## Rpl37a – Large ribosomal subunit protein eL43 in Rattus norvegicus [P61515]

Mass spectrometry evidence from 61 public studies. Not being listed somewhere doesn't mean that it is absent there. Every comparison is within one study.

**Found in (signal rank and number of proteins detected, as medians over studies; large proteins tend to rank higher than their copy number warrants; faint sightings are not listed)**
thymus — #140 of 3800 (1 study)
cultured neuronal cells — #400 of 6300 (1 study)
bone marrow mesenchymal stromal cells — #500 of 7300 (1 study)
INS-1E cells — #640 of 10000 (1 study)
INS-1 cells — #590 of 5000 (1 study)
submandibular gland — #670 of 4700 (1 study)
spleen — #540 of 2600 (1 study)
biotube graft — #450 of 1600 (1 study)
cardiomyocytes — #1100 of 5500 (1 study)
primary hepatocytes — #710 of 2200 (1 study)
PC12 cells — #960 of 3700 (2 studies, 950 to 960)
NR8383 cells — #1300 of 6000 (1 study)
kidney — #1200 of 5100 (5 studies, 790 to 2500)
heart primordium — #1400 of 7200 (1 study)
testis — #950 of 3000 (4 studies, 660 to 1700)
skeletal muscle — #890 of 2600 (2 studies, 660 to 1100)
cerebral cortex — #1200 of 3900 (1 study)
atrial cardiomyocytes — #1200 of 4400 (1 study)
cardiomyocyte-neuron co-culture — #920 of 2500 (1 study)
ovary — #1000 of 2400 (1 study)
lung — #1500 of 5100 (3 studies, 780 to 3600)
right atrium — #1700 of 5700 (1 study)
primitive heart tube — #2000 of 7100 (1 study)
INS-1 832/13 cells — #1400 of 3200 (1 study)
right ventricle — #1800 of 5300 (1 study)
liver — #1300 of 2800 (11 studies, middle half 1100 to 1700)
left ventricle — #2000 of 5400 (1 study)
brain — #1400 of 2800 (4 studies, 1100 to 4100)
left atrium — #2100 of 5600 (1 study)
heart left ventricle — #1700 of 3300 (2 studies, 1300 to 2000)
lateral septum — #1800 of 3800 (1 study)
medial amygdala — #2000 of 4500 (1 study)
neurointermediate lobe of pituitary — #2700 of 7400 (2 studies, 2500 to 2800)
frontal cortex — #2400 of 5800 (2 studies, 1700 to 3200)
nucleus accumbens — #2600 of 5900 (2 studies, 1100 to 4000)
heart — #2300 of 4500 (6 studies, 950 to 3300)
spinal cord — #2600 of 5500 (2 studies, 910 to 4200)
RCS cells — #2000 of 3400 (1 study)
neocortex — #2000 of 3300 (1 study)
hippocampus — #2800 of 5200 (6 studies, 740 to 3300)
spermatids — #2700 of 4200 (1 study)
spermatocytes — #2900 of 4300 (1 study)

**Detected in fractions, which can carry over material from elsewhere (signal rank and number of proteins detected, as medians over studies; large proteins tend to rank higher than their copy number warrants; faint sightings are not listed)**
INS-1E cells, membranes — #330 of 9300 (1 study)
INS-1E cells, nucleus — #510 of 9300 (1 study)
INS-1E cells, cytoplasm — #910 of 6800 (1 study)
L6 myoblasts, membranes — #940 of 6200 (1 study)

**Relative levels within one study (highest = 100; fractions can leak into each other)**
liver 100, spleen 62, testis 58, kidney 49, down to brain 23
fractions of INS-1E cells: nucleus 100, membranes 98, whole 45, cytoplasm 40

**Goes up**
spinal cord of adult Sprague-Dawley rats | cryoapplication spinal cord injury site vs intact (15 h) | 1.8-fold (n=2)

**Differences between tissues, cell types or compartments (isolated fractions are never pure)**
Rattus norvegicus | brain vs liver | 2.1-fold lower (n=3)
femoral bone tissue of rats | defect callus with scaffold vs contralateral bone, diabetic rats, 21 days | 1.6-fold higher (n=4)
Rattus norvegicus INS-1E cells | membrane fraction vs total lysate | 1.7-fold higher (n=3)
Rattus norvegicus INS-1E cells | nucleus vs total lysate | 2.1-fold higher (n=3)
Rattus norvegicus | kidney vs liver | 1.5-fold lower (n=3)
Rattus norvegicus | liver vs brain | 4-fold higher (n=8, technical repeats)
Rattus norvegicus | lung vs kidney | 1.9-fold lower (n=4)
Rattus norvegicus | testis vs liver, both fresh frozen | 1.9-fold lower (n=4)